## Birc5, Baculoviral IAP repeat-containing protein 5 in Mus musculus

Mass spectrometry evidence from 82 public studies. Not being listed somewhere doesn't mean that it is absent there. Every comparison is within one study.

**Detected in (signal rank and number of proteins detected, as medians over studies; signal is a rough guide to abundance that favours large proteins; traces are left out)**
• neural progenitor cells; #1400 of 6300 (1 study)
• CD4+ T cells; #1600 of 6100 (3 studies, 1500 to 3500)
• fetal liver HSPCs; #1300 of 3800 (1 study)
• activated splenocytes; #1700 of 5000 (1 study)
• Th2 cells; #2500 of 7200 (1 study)
• pre-B cells; #1700 of 3100 (1 study)
• retinal progenitor cells; #2200 of 4700 (1 study)
• bone marrow inflammatory monocytes; #2700 of 6700 (1 study)
• Hepa 1-6 cells; #2200 of 4500 (1 study)
• spleen; #3100 of 8300 (2 studies, 3000 to 3200)
• embryonic stem cells; #2500 of 5000 (14 studies, middle half 2100 to 2800)
• CD8+ T cells; #3000 of 6900 (5 studies, 2500 to 4700)
• T cells; #2900 of 6800 (2 studies, 2100 to 3800)
• γδT17 cells; #2900 of 6100 (1 study)
• lymph node T cells; #3200 of 7000 (1 study)
• MutuDC cells; #3100 of 6400 (1 study)
• lung adenocarcinoma cells; #3100 of 5500 (1 study)
• hematopoietic progenitor cells; #3400 of 6600 (1 study)
• BV-2 cells; #3700 of 7100 (2 studies, 3100 to 4300)
• Ba/F3 cells; #3200 of 5300 (2 studies, 3000 to 3400)
• blood progenitor cells; #4000 of 8300 (1 study)
• bone marrow-derived macrophages; #4000 of 7800 (1 study)
• embryonic fibroblasts; #4100 of 8300 (2 studies, 3400 to 4900)
• colon epithelial cells; #3100 of 4700 (1 study)
• NIH-3T3 cells; #3800 of 6800 (1 study)
• pluripotent stem cells; #3900 of 7000 (1 study)
• immortalized bone marrow-derived macrophages; #3300 of 5100 (1 study)
• fibroblasts; #3300 of 4800 (1 study)
• gastruloids; #3600 of 5500 (1 study)
• cytotoxic T cells; #4000 of 6800 (3 studies, 3800 to 4200)
• embryo; #3700 of 5700 (1 study)
• IMG microglial cells; #4500 of 8300 (1 study)
• CGR8 cells; #3900 of 6000 (1 study)
• somites; #4400 of 7500 (1 study)
• B16-F10 cells; #4400 of 7400 (1 study)
• anterior presomitic mesoderm; #4500 of 7500 (1 study)
• Th17 cells; #4100 of 6000 (1 study)
• N9 microglia; #4200 of 6300 (1 study)
• cortical astrocytes; #4300 of 6500 (1 study)
• Neuro-2a cells; #4600 of 7200 (2 studies, 4500 to 4700)
• spinal cord stem cell cultures; #4900 of 7700 (1 study)
• posterior presomitic mesoderm; #4900 of 7400 (1 study)
• thymus; #5100 of 7900 (2 studies, 4900 to 5300)

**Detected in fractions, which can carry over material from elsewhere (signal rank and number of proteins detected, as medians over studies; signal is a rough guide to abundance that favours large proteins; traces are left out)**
• embryonic stem cells, mitotic chromosomes; #230 of 3100 (1 study)
• embryonic stem cells, nucleus; #1100 of 4900 (2 studies, 840 to 1400)

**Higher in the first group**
• anti-CD40 + IL-4 (40 h) vs naive — B cells purified from lymph nodes of adult C57BL/6 mice — quantified only in CD40 + IL-4 (n=3)
• anti-IgM (40 h) vs naive — B cells purified from lymph nodes of adult C57BL/6 mice — quantified only in IgM (n=3)
• anti-IgM + anti-CD40 (40 h) vs naive — B cells purified from lymph nodes of adult C57BL/6 mice — quantified only in IgM + CD40 (n=3)
• anti-IgM + anti-CD40 + IL-4 (40 h) vs naive — B cells purified from lymph nodes of adult C57BL/6 mice — quantified only in IgM + CD40 + IL-4 (n=3)
• anti-IgM + IL-4 (40 h) vs naive — B cells purified from lymph nodes of adult C57BL/6 mice — quantified only in IgM + IL-4 (n=3)
• late G1 (high phospho-Rb) vs G0/early G1 (low phospho-Rb) — activated OT-1 CD8 T cells expanded in culture from mouse lymph nodes, fixed and sorted by cell cycle phase — 1.5-fold (n=3)
• S phase vs late G1 phase — activated OT-1 CD8 T cells expanded in culture from mouse lymph nodes, fixed and sorted by cell cycle phase — 1.5-fold (n=3)
• G2 and M phase vs late G1 phase — activated OT-1 CD8 T cells expanded in culture from mouse lymph nodes, fixed and sorted by cell cycle phase — 2-fold (n=3)
• epiblast-like cells (48 h differentiation) vs naive embryonic stem cells, both wild type — epiblast-like cells differentiated for 48 h from mouse J1 embryonic stem cells vs naive mouse J1 embryonic stem cells cultured in 2i/LIF — 2-fold (n=3)
• 6-AN/Cys@ZIF-8 (24 h) vs untreated — mouse Hepa1-6 hepatoma cells — 1.6-fold (n=4)
• wild-type Citrobacter rodentium infection vs uninfected — intestinal epithelial cells isolated from the colon of mice — 2.6-fold (n=2)
• postnatal day 15 vs day 10 — oocytes isolated from mouse ovaries — quantified only in P15 (n=6)

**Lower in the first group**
• Myc knockout vs control — splenic follicular B cells from mice, sorted and activated in culture with anti-IgM and IL-4 for 24 h — quantified only in Control (n=3)
• rapamycin vs no rapamycin, both with anti-IgM + anti-CD40 + IL-4 — primary B cells from mouse lymph nodes, activated in culture — 7.4-fold (n=3)
• quizartinib (24 h) vs untreated — mouse Ba/F3 cells expressing FLT3-ITD with the insertion in the juxtamembrane domain — 2.1-fold (n=4)
• quizartinib (24 h) vs untreated — mouse Ba/F3 cells expressing FLT3-ITD with the insertion in the tyrosine kinase domain — 1.7-fold (n=4)
• adenine-induced chronic kidney disease vs control diet, both vehicle-treated — tibial bone marrow of adult male C57BL/6JCrl mice — 1.6-fold (n=5)
• leukemia with heterozygous mutant IL7R vs control pro/pre-B cells — sorted CD45-intermediate B220-intermediate IgM-negative pro- and pre-B cell precursors from bone marrow of mice — 1.7-fold (n=3)
• CD3/CD28 activation for 24 h vs non-stimulated, empty vector — primary CD4+ T cells from mice transduced with an empty vector — 1.6-fold (n=4)
• CD3/CD28 activation for 48 h vs non-stimulated, empty vector — primary CD4+ T cells from mice transduced with an empty vector — 1.7-fold (n=4)
• SGC-0946 vs DMSO — mouse CD8 T cells activated and expanded in culture for 8 days — 1.6-fold (n=4)
• C. rodentium-attached vs non-attached cells, wild-type infection at 6 dpi — EpCAM+ colonic epithelial cells sorted from distal colon of C57BL/6 mice — 2.4-fold (n=3)
• C. rodentium-attached vs non-attached cells, CRM12 infection at 6 dpi — EpCAM+ colonic epithelial cells sorted from distal colon of C57BL/6 mice — 2.1-fold (n=3)
• LB100 vs control shRNA without drug, both after 3 h telomere uncapping at 37 °C — TRF2ts Trf2-/-;p53-/- mouse embryonic fibroblasts — 1.6-fold (n=3)
• Elp3 knockout vs control, both DMSO — mouse EPP2 pancreatic cancer cells with doxycycline-induced Cas9 — 1.7-fold (n=5)
• Ctu1 knockout vs control, both with 50 nM rapamycin — mouse EPP2 pancreatic cancer cells with doxycycline-induced Cas9 — 1.7-fold (n=5)
• Elp3 knockout vs control, both with 50 nM rapamycin — mouse EPP2 pancreatic cancer cells with doxycycline-induced Cas9 — 2-fold (n=5)
• 50 nM rapamycin (40 h) vs DMSO in Ctu1 knockout cells — mouse EPP2 pancreatic cancer cells with doxycycline-induced Cas9 — 1.8-fold (n=5)
• 72 h vs 0 h — mouse embryonic stem cell-derived gastruloids — 1.8-fold (n=3)
• LPS (12 h) vs untreated — immortalised bone marrow-derived macrophages (iBMDM) from mice, control sgRNA — 1.6-fold (n=4)
• CpG vs mock — MutuDC dendritic cell line from mouse — 1.6-fold (n=3)
• day 3 vs day 1 after plating, wild-type Erk1 — NIH3T3 mouse fibroblast stable clones expressing human Erk1 — 3.6-fold (n=3)
• day 3 vs day 1 after plating, Erk1 R84S — NIH3T3 mouse fibroblast stable clones expressing human Erk1 — 2.6-fold (n=3)
• round spermatids vs late diplotene spermatocytes — sorted male germ cells from mouse testis — 1.9-fold (n=3)
• IL-1β and IL-23 (psoriatic) vs IL-7 alone (homeostatic) — in vitro-expanded IL-17-producing γδ T cells from mouse lymph nodes — 1.6-fold (n=12)

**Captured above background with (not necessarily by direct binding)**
• HA-IKZF1 wild-type pull-down vs control cells pull-down — anti-HA pull-downs from mouse B3 pre-B cells — quantified only in IKZF1 wild type (n=3)
• flow-sorted mitotic chromosomes vs mitotic lysate pellet — mitotic lysate pellet of metaphase-arrested mouse E14Tg2a embryonic stem cells — 9.8-fold (n=3)